Title: Acetyl-CoA carboxylase 2 (ACC2), Oryza sativa

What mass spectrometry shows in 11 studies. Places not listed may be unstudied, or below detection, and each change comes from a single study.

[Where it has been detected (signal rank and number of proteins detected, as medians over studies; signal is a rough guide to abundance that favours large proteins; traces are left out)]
- cultured cells [#5 of 1900 (1 study)]
- shoot [#130 of 4300 (1 study)]
- anther [#85 of 1700 (1 study)]
- shoot (Oryza sativa with Rhizoctonia solani) [#140 of 4300 (1 study)]
- leaf (Oryza sativa with Magnaporthe oryzae) [#190 of 2300 (1 study)]
- seedling [#300 of 4200 (1 study)]
- leaf [#610 of 6200 (7 studies, 110 to 1200)]
- seed [#950 of 6000 (1 study)]

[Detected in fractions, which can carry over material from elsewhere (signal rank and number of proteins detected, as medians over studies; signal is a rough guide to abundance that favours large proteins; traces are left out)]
- shoot, extracellular vesicles [#650 of 3900 (1 study)]
- shoot, extracellular vesicles (Oryza sativa with Rhizoctonia solani) [#720 of 3300 (1 study)]